**Protein composition of the horse superficial digital flexor tendon [1-350 of 4551]**

The superficial digital flexor tendon is the main energy-storing tendon of the horse's limb. It is stretched heavily at each stride and is a common site of injury in athletic and older horses. Whole tendon from young and old horses was powdered, extracted in SDS and analysed by label-free data-independent acquisition mass spectrometry.

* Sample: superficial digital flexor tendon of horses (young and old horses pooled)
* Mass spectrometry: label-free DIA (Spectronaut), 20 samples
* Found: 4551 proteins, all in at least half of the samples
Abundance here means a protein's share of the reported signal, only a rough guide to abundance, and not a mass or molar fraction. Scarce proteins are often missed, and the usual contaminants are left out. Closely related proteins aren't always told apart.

1. DCN (Decorin) — 8.6%
2. LUM (Lumican) — 5.7%
3. COMP (Cartilage oligomeric matrix protein) — 5.3%
4. PRELP (Proline and arginine rich end leucine rich repeat protein) — 5.1%
5. THBS4 (Thrombospondin 4) — 3.9%
6. OGN (Mimecan) — 2.9%
7. FMOD (Fibromodulin) — 2.3%
8. HBB (Globin A1) — 2.3%
9. BGN (Biglycan) — 2%
10. HBA (Hemoglobin subunit alpha) — 2%
11. COL6A2 (Collagen type VI alpha 2 chain) — 2%
12. ALB (Albumin) — 1.9%
13. A0A3Q2GT62 (Histone H2A) — 1.6%
14. COL6A1 (Collagen type VI alpha 1 chain) — 1.4%
15. ANXA2 (Annexin) — 1.2%
16. TF (Serotransferrin) — 1.2%
17. ACTB (Actin beta) — 1.1%
18. VIM (Vimentin) — 1.1%
19. COL6A3 (Collagen type VI alpha 3 chain) — 1%
20. APOA1 (Apolipoprotein A-I) — 0.99%
21. CAT (Catalase) — 0.97%
22. H2BC21 (Histone H2B) — 0.8%
23. COL1A2 (Collagen alpha-2(I) chain) — 0.73%
24. AHNAK (AHNAK nucleoprotein) — 0.71%
25. S100A4 (Protein S100) — 0.67%
26. FN1 (Fibronectin) — 0.62%
27. CLU (Clusterin) — 0.61%
28. H1-2 (H1.2 linker histone, cluster member) — 0.53%
29. CILP2 (Cartilage intermediate layer protein 2) — 0.53%
30. LMNA (Lamin A/C) — 0.46%
31. ANXA5 (Annexin) — 0.46%
32. A0A3Q2I744 (Ig-like domain-containing protein) — 0.44%
33. H1-1 (H1.1 linker histone, cluster member) — 0.44%, detected in 17 of 20
34. MFGE8 (Milk fat globule EGF and factor V/VIII domain containing) — 0.43%
35. CILP (Cartilage intermediate layer protein) — 0.4%
36. COL1A1 (Collagen type I alpha 1 chain) — 0.39%
37. H3-3A (Histone H3) — 0.38%
38. ASPN (Asporin) — 0.37%
39. A0A9L0RSJ9 (Histone H4) — 0.36%
40. GAPDH (Glyceraldehyde-3-phosphate dehydrogenase) — 0.33%
41. PEBP1 (Phosphatidylethanolamine-binding protein 1) — 0.32%
42. TPM4 (Tropomyosin 4) — 0.31%
43. SPI2 (Alpha-1-antitrypsin) — 0.29%
44. COL12A1 (Collagen type XII alpha 1 chain) — 0.26%
45. MYOC (Myocilin) — 0.26%
46. SELENBP1 (Methanethiol oxidase) — 0.26%
47. HSPA8 (Heat shock cognate 71 kDa protein) — 0.25%
48. PKM (Pyruvate kinase) — 0.24%
49. H9GZT5 (Ig-like domain-containing protein) — 0.24%
50. HSPA1A (Heat shock 70kDa protein 1A) — 0.23%
51. AHSG (Alpha-2-HS-glycoprotein) — 0.22%
52. SOD3 (Superoxide dismutase) — 0.22%
53. ANXA1 (Annexin A1) — 0.21%
54. LOC100050685 (Carboxylic ester hydrolase) — 0.2%
55. NUB1 (Negative regulator of ubiquitin like proteins 1) — 0.2%
56. ANGPTL7 (Angiopoietin like 7) — 0.19%
57. TGFBI (Transforming growth factor-beta-induced protein ig-h3) — 0.19%
58. ACTA2 (Actin, aortic smooth muscle) — 0.18%
59. CDH13 (Cadherin-13) — 0.18%
60. S100A10 (Protein S100-A10) — 0.18%
61. HMGB1 (High mobility group protein B1) — 0.18%
62. ADIPOQ (Adiponectin, C1Q and collagen domain containing) — 0.18%
63. GSN (Gelsolin) — 0.18%
64. ACTG1 (Actin gamma 1) — 0.17%
65. MYL6 (Myosin light polypeptide 6) — 0.17%
66. CAVIN1 (Caveolae associated protein 1) — 0.17%
67. TUBB4B (Tubulin beta chain) — 0.17%
68. SOD1 (Superoxide dismutase [Cu-Zn]) — 0.17%
69. A1BG (Alpha-1-B glycoprotein) — 0.17%
70. RPN1 (Dolichyl-diphosphooligosaccharide--protein glycosyltransferase subunit 1) — 0.16%
71. LOC100051754 (Prothymosin alpha) — 0.16%
72. THY1 (Thy-1 membrane glycoprotein) — 0.16%
73. SERPINC1 (Antithrombin-III) — 0.16%
74. ENO1 (Alpha-enolase) — 0.16%
75. YWHAZ (14-3-3 protein zeta/delta) — 0.15%
76. CAVIN3 (Caveolae associated protein 3) — 0.15%
77. FLNA (Filamin A) — 0.14%
78. YWHAB (14-3-3 protein beta/alpha) — 0.14%
79. ATP5F1B (ATP synthase subunit beta, mitochondrial) — 0.14%
80. TAGLN2 (Transgelin) — 0.14%
81. TNC (Tenascin C) — 0.14%
82. SERPINF1 (Serpin family F member 1) — 0.14%
83. EHD2 (EH domain containing 2) — 0.13%
84. TAGLN (Transgelin) — 0.13%
85. SOD2 (Superoxide dismutase) — 0.13%
86. PPIE (Peptidyl-prolyl cis-trans isomerase E) — 0.13%
87. PLS3 (Plastin-3) — 0.13%
88. HAPLN1 (Hyaluronan and proteoglycan link protein 1) — 0.13%
89. HSPG2 (Heparan sulfate proteoglycan 2) — 0.12%
90. RPS21 (40S ribosomal protein S21) — 0.12%
91. PGK1 (Phosphoglycerate kinase 1) — 0.12%
92. A0A3Q2HRV7 (Profilin) — 0.12%
93. CFL2 (Cofilin-2) — 0.12%
94. NIT2 (Omega-amidase NIT2) — 0.12%
95. ACTN4 (Alpha-actinin-4) — 0.12%
96. HSP90B1 (Endoplasmin) — 0.12%
97. MYL9 (Myosin regulatory light polypeptide 9) — 0.11%
98. LMNB2 (Lamin B2) — 0.11%
99. TXN (Thioredoxin) — 0.11%
100. ACAN (Aggrecan) — 0.11%
101. LOC100072592 (Purine nucleoside phosphorylase) — 0.11%
102. AMBP (Protein AMBP) — 0.11%
103. TPM2 (Tropomyosin beta chain) — 0.11%
104. PPIA (Peptidyl-prolyl cis-trans isomerase) — 0.1%
105. EEF1A1 (Elongation factor 1-alpha) — 0.1%
106. THBS1 (Thrombospondin 1) — 0.1%
107. CYB5R3 (NADH-cytochrome b5 reductase) — 0.1%
108. LCP1 (Lymphocyte cytosolic protein 1) — 0.096%
109. HSP90AB1 (Heat shock protein HSP 90-beta) — 0.096%
110. TPI1 (Triosephosphate isomerase) — 0.093%
111. FBN1 (Fibrillin 1) — 0.09%
112. APOH (Beta-2-glycoprotein 1) — 0.087%
113. PPIB (Peptidyl-prolyl cis-trans isomerase B) — 0.086%
114. MDH2 (Malate dehydrogenase) — 0.085%
115. HSPB1 (Heat shock protein beta-1) — 0.084%
116. CALM1 (Calmodulin 1) — 0.083%
117. VTN (Vitronectin) — 0.083%
118. F6Y457 (Glyceraldehyde-3-phosphate dehydrogenase) — 0.082%, detected in 16 of 20
119. CLEC3B (C-type lectin domain family 3 member B) — 0.08%
120. CFL1 (Cofilin-1) — 0.08%
121. TUBA1A (Tubulin alpha chain) — 0.079%
122. A2M (Alpha-2-macroglobulin) — 0.078%
123. ITIH1 (Inter-alpha-trypsin inhibitor heavy chain H1) — 0.078%
124. LGALS1 (Galectin) — 0.077%
125. RAN (GTP-binding nuclear protein Ran) — 0.076%
126. VCAN (Versican) — 0.076%
127. ACTBL2 (Actin beta like 2) — 0.075%, detected in 18 of 20
128. S100A11 (Protein S100) — 0.075%, detected in 19 of 20
129. LDHA (L-lactate dehydrogenase) — 0.074%
130. HTRA1 (HtrA serine peptidase 1) — 0.073%
131. PEX5 (Peroxisomal targeting signal 1 receptor) — 0.072%, detected in 18 of 20
132. ITIH2 (Inter-alpha-trypsin inhibitor heavy chain 2) — 0.072%
133. ATP5F1A (ATP synthase subunit alpha) — 0.071%
134. GNB1 (Guanine nucleotide-binding protein G(I)/G(S)/G(T) subunit beta-1) — 0.071%
135. HRG (Histidine-rich glycoprotein) — 0.071%
136. PRDX6 (Peroxiredoxin-6) — 0.071%
137. DPYSL2 (Dihydropyrimidinase-related protein 2) — 0.07%
138. LOC100067869 (Haptoglobin) — 0.069%
139. GPX3 (Glutathione peroxidase) — 0.069%
140. PDIA3 (Protein disulfide-isomerase) — 0.068%
141. RPS27A (Ubiquitin carboxyl extension protein 80) — 0.068%, detected in 19 of 20
142. AEBP1 (AE binding protein 1) — 0.065%
143. PRDX1 (Peroxiredoxin-1) — 0.065%
144. H2BC15 (Histone H2B) — 0.064%
145. CD9 (Tetraspanin) — 0.064%
146. MYH10 (Myosin heavy chain 10) — 0.064%
147. CFH (Sushi domain-containing protein) — 0.064%
148. ALDOA (Fructose-bisphosphate aldolase) — 0.062%
149. HSPA5 (78 kDa glucose-regulated protein) — 0.06%
150. ARHGDIA (Rho GDP-dissociation inhibitor 1) — 0.06%
151. CALR (Calreticulin) — 0.059%
152. RAB5A (RAB5A, member RAS onco family) — 0.059%
153. PLEC (Plectin) — 0.058%
154. CKAP4 (Cytoskeleton associated protein 4) — 0.058%
155. GOT1 (Aspartate aminotransferase) — 0.058%
156. FETUB (Fetuin B) — 0.058%
157. MDH1 (Malate dehydrogenase) — 0.057%
158. PARK7 (protein deglycase) — 0.057%
159. LOC100059533 (Glutathione S-transferase) — 0.057%
160. PGM1 (Phosphoglucomutase 1) — 0.056%
161. RAB7A (Ras-related protein Rab-7a) — 0.056%
162. PCOLCE (Procollagen C-endopeptidase enhancer) — 0.056%
163. CRYAB (Alpha-crystallin B chain) — 0.056%
164. COL18A1 (Collagen type XVIII alpha 1 chain) — 0.056%
165. LDHB (L-lactate dehydrogenase) — 0.054%
166. HNRNPD (Heterogeneous nuclear ribonucleoprotein D) — 0.054%
167. ABI3BP (ABI family member 3 binding protein) — 0.053%
168. HNRNPK (Heterogeneous nuclear ribonucleoprotein K) — 0.053%
169. COL15A1 (Collagen type XV alpha 1 chain) — 0.053%
170. CSRP1 (Cysteine and glycine-rich protein 1) — 0.053%
171. RPSA (Small ribosomal subunit protein uS2) — 0.053%
172. LAMP2 (Lysosomal associated membrane protein 2) — 0.053%
173. LAMTOR3 (Ragulator complex protein LAMTOR3) — 0.052%
174. NID2 (Nidogen 2) — 0.052%
175. MYL12B (Myosin light chain 12B) — 0.052%
176. FGG (Fibrinogen gamma chain) — 0.052%
177. SYPL1 (Synaptophysin like 1) — 0.051%
178. TALDO1 (Transaldolase) — 0.051%
179. TKT (Transketolase) — 0.05%
180. LGALS3 (Galectin) — 0.05%
181. FGB (Fibrinogen beta chain) — 0.05%
182. RPS3 (Small ribosomal subunit protein uS3) — 0.049%
183. MAMDC2 (MAM domain containing 2) — 0.049%
184. LOC100058329 (Glutathione S-transferase) — 0.049%
185. VCL (Vinculin) — 0.049%
186. ACTN2 (Actinin alpha 2) — 0.048%
187. MYH9 (Myosin-9) — 0.048%
188. PGAM1 (Phosphoglycerate mutase) — 0.046%
189. MAP4 (Microtubule-associated protein) — 0.046%
190. DES (Desmin) — 0.046%
191. A0A5F5PN84 (AHNAK nucleoprotein 2) — 0.046%
192. HSP90AA1 (Heat shock protein HSP 90-alpha) — 0.046%
193. LAMC1 (Laminin subunit gamma 1) — 0.045%
194. AKR1B1 (Aldo-keto reductase family 1 member B1) — 0.045%
195. COL3A1 (Collagen type III alpha 1 chain) — 0.045%
196. ANXA4 (Annexin) — 0.045%
197. GNAI2 (Guanine nucleotide-binding protein G(i) subunit alpha-2) — 0.045%
198. SERPINB9 (Serpin family B member 9) — 0.045%
199. SH3BGRL (SH3 domain-binding glutamic acid-rich-like protein 1) — 0.044%
200. LAMB2 (Laminin subunit beta 2) — 0.044%
201. UNC119B (Unc-119 lipid binding chaperone B) — 0.044%, detected in 18 of 20
202. TUBB (Tubulin beta chain) — 0.044%
203. VCP (Transitional endoplasmic reticulum ATPase) — 0.043%
204. C3 (Complement C3) — 0.043%
205. TNS2 (Tensin 2) — 0.043%
206. GDA (Guanine deaminase) — 0.043%
207. RSU1 (Ras suppressor protein 1) — 0.043%
208. ALDH1A1 (aldehyde dehydrogenase (NAD(+))) — 0.043%
209. NME1 (Nucleoside diphosphate kinase) — 0.043%
210. H1-10 (H1.10 linker histone) — 0.042%
211. NT5E (5'-nucleotidase) — 0.042%
212. VDAC2 (Voltage-dependent anion-selective channel protein 2) — 0.042%
213. GSTO1 (Glutathione S-transferase omega) — 0.042%
214. COL2A1 (Collagen alpha-1(II) chain) — 0.042%, detected in 19 of 20
215. FGA (Fibrinogen alpha chain) — 0.042%
216. TNXB (Tenascin XB) — 0.042%
217. TMPO (Thymopoietin) — 0.041%
218. TMEM43 (Transmembrane protein 43) — 0.041%
219. ALDH2 (Aldehyde dehydrogenase, mitochondrial) — 0.041%
220. EMILIN1 (Elastin microfibril interfacer 1) — 0.041%
221. LASP1 (LIM and SH3 domain protein 1) — 0.04%
222. MMP3 (Stromelysin-1) — 0.039%
223. PYGB (Alpha-1,4 glucan phosphorylase) — 0.039%
224. SPTAN1 (Spectrin alpha, non-erythrocytic 1) — 0.039%
225. F2 (Prothrombin) — 0.039%
226. PFN1 (Profilin) — 0.039%, detected in 19 of 20
227. CRIP2 (Cysteine-rich protein 2) — 0.038%
228. YWHAE (14-3-3 protein epsilon) — 0.038%
229. PCBP1 (Poly(rC) binding protein 1) — 0.038%
230. AHCY (Adenosylhomocysteinase) — 0.038%
231. ASAP2 (ArfGAP with SH3 domain, ankyrin repeat and PH domain 2) — 0.038%
232. MSN (Moesin) — 0.038%
233. CALD1 (Caldesmon 1) — 0.037%
234. DPT (Dermatopontin) — 0.037%
235. IGHM (Immunoglobulin heavy constant mu) — 0.037%
236. NME2 (Nucleoside diphosphate kinase) — 0.037%
237. DPYSL3 (Dihydropyrimidinase like 3) — 0.037%
238. RACK1 (Small ribosomal subunit protein RACK1) — 0.037%
239. GOT2 (Aspartate aminotransferase, mitochondrial) — 0.037%
240. QSOX1 (Sulfhydryl oxidase) — 0.036%
241. HNRNPAB (Heteroous nuclear ribonucleoprotein A/B) — 0.036%
242. CLIC1 (Chloride intracellular channel protein 1) — 0.036%
243. HMGB2 (High mobility group protein B2) — 0.036%
244. CYP2U1 (3-hydroxyacyl-CoA dehydrogenase) — 0.036%
245. DSTN (Destrin) — 0.035%
246. FBLN1 (Fibulin-1) — 0.035%
247. IMPA1 (Inositol-1-monophosphatase) — 0.035%
248. RAP1B (small monomeric GTPase) — 0.035%
249. P4HB (Protein disulfide-isomerase) — 0.035%
250. YWHAQ (14-3-3 protein theta) — 0.035%
251. RDX (Radixin) — 0.034%
252. A0A9L0SDG9 (Ig-like domain-containing protein) — 0.034%
253. G6PC1 (Amine oxidase) — 0.034%
254. SPTBN1 (Spectrin beta chain) — 0.034%
255. ITGB1 (Integrin beta) — 0.034%
256. SFXN3 (Sidoreflexin) — 0.033%
257. HNRNPA3 (RRM domain-containing protein) — 0.033%
258. FUS (FUS RNA binding protein) — 0.033%
259. LOC100068926 (Globin B1) — 0.033%, detected in 18 of 20
260. P02801 (Metallothionein-1B) — 0.033%
261. CAV1 (Caveolin-1) — 0.032%
262. ECM1 (Extracellular matrix protein 1) — 0.032%
263. WDR1 (WD repeat domain 1) — 0.032%
264. TYMP (Thymidine phosphorylase) — 0.032%
265. IL34 (Interleukin 34) — 0.032%
266. SERPIND1 (Serpin family D member 1) — 0.032%
267. SEPTIN7 (Septin) — 0.032%
268. LAMP1 (Lysosomal associated membrane protein 1) — 0.032%
269. ACTG2 (Actin, gamma-enteric smooth muscle) — 0.032%, detected in 14 of 20
270. ACTR2 (Actin-related protein 2) — 0.031%
271. HPX (Hemopexin) — 0.031%
272. H2AZ2 (Histone H2A) — 0.031%
273. SRSF1 (Serine/arginine-rich splicing factor 1) — 0.031%
274. BCAM (Basal cell adhesion molecule) — 0.031%
275. SRSF3 (Serine and arginine rich splicing factor 3) — 0.031%
276. S100A13 (S100 calcium binding protein A13) — 0.031%
277. RPS16 (Small ribosomal subunit protein uS9) — 0.03%
278. ANXA7 (Annexin) — 0.03%
279. INHCA (Serotransferrin) — 0.03%
280. HSPA9 (Stress-70 protein, mitochondrial) — 0.03%
281. IQGAP1 (IQ motif containing GTPase activating protein 1) — 0.03%
282. RHOC (Ras homolog family member C) — 0.03%
283. CFB (Complement factor B) — 0.03%
284. LOC100053468 (glutathione transferase) — 0.03%
285. PDLIM1 (PDZ and LIM domain 1) — 0.03%
286. MFAP4 (Microfibril associated protein 4) — 0.03%
287. AGT (Angiotensinogen) — 0.029%
288. LOC100050904 (Heat shock 70 kDa protein 1-like) — 0.029%, detected in 17 of 20
289. ATP1A1 (Sodium/potassium-transporting ATPase subunit alpha-1) — 0.029%
290. RAC3 (Rac family small GTPase 3) — 0.029%
291. STOM (Stomatin) — 0.029%
292. DDAH2 (dimethylargininase) — 0.029%
293. TPP1 (Tripeptidyl peptidase 1) — 0.029%
294. LOC100049912 (Ras-related protein Rap-1A) — 0.029%
295. CAP1 (Adenylyl cyclase-associated protein) — 0.029%
296. RAB8A (RAB8A, member RAS oncogene family) — 0.029%
297. YWHAG (14-3-3 protein gamma) — 0.029%
298. A0A3Q2LJM7 (Ig-like domain-containing protein) — 0.028%
299. AQP1 (Aquaporin-1) — 0.028%
300. RAB11A (Ras-related protein Rab-11A) — 0.028%
301. FLNB (Filamin B) — 0.028%
302. PRDX5 (Peroxiredoxin-5) — 0.028%
303. CFD (Complement factor D) — 0.028%
304. SSR1 (Translocon-associated protein subunit alpha) — 0.028%
305. HNRNPA2B1 (Heterogeneous nuclear ribonucleoproteins A2/B1) — 0.028%
306. CRABP1 (Cellular retinoic acid-binding protein 1) — 0.028%
307. PPL (Periplakin) — 0.028%
308. ANP32A (Acidic leucine-rich nuclear phosphoprotein 32 family member) — 0.028%
309. PGD (6-phosphogluconate dehydrogenase, decarboxylating) — 0.028%
310. RPLP0 (Large ribosomal subunit protein uL10) — 0.028%
311. SET (SET nuclear proto-oncogene) — 0.027%
312. EFEMP2 (EGF containing fibulin extracellular matrix protein 2) — 0.027%
313. ACO2 (Aconitate hydratase, mitochondrial) — 0.027%
314. ADH5 (Alcohol dehydrogenase class-3) — 0.027%
315. FBLN2 (Fibulin 2) — 0.027%
316. MYH11 (Myosin-11) — 0.027%
317. PCBP2 (K Homology domain-containing protein) — 0.027%
318. EEF1G (Elongation factor 1-gamma) — 0.027%
319. H1-3 (H1.3 linker histone, cluster member) — 0.026%, detected in 15 of 20
320. LAMA5 (Laminin subunit alpha 5) — 0.026%
321. ADK (Adenosine kinase) — 0.026%
322. LOX (Lysyl oxidase homolog) — 0.026%
323. LOC100052045 (Annexin) — 0.026%
324. CFI (Complement factor I) — 0.026%
325. HSPD1 (60 kDa heat shock protein, mitochondrial) — 0.026%
326. CAPZB (F-actin-capping protein subunit beta) — 0.026%
327. KERA (Keratocan) — 0.026%
328. NCL (Nucleolin) — 0.026%
329. GSTM3 (Glutathione S-transferase) — 0.026%
330. RPS14 (Ribosomal protein S14) — 0.025%
331. CNDP2 (Cytosolic non-specific dipeptidase) — 0.025%
332. SERPING1 (Serpin family G member 1) — 0.025%
333. CD44 (CD44 antigen) — 0.025%
334. GNB2 (G protein subunit beta 2) — 0.025%
335. BLVRB (Biliverdin reductase B) — 0.025%
336. TPPP3 (Tubulin polymerization-promoting protein family member 3) — 0.024%
337. ST13 (ST13 Hsp70 interacting protein) — 0.024%
338. ANXA6 (Annexin) — 0.024%
339. GLUD1 (Glutamate dehydrogenase 1, mitochondrial) — 0.024%
340. CAPG (Capping actin protein, gelsolin like) — 0.024%
341. ARPC1B (Actin related protein 2/3 complex subunit 1B) — 0.024%
342. HNRNPC (Heterogeneous nuclear ribonucleoprotein C) — 0.024%
343. ACTR3 (Actin-related protein 3) — 0.024%
344. RBP4 (Retinol-binding protein 4) — 0.024%
345. HADHB (Trifunctional enzyme subunit beta, mitochondrial) — 0.023%
346. JCHAIN (Joining chain of multimeric IgA and IgM) — 0.023%
347. RRAS (RAS related) — 0.023%
348. DDT (D-dopachrome decarboxylase) — 0.023%
349. TMSB4 (Thymosin beta-4) — 0.023%
350. RAC1 (Ras-related C3 botulinum toxin substrate 1) — 0.023%

COMP and thrombospondin-4 rank high, next to decorin, lumican and PRELP. Both are matrix proteins abundant in load-bearing tendon. Histones and other nuclear proteins are also prominent, and blood proteins such as haemoglobin and albumin are present.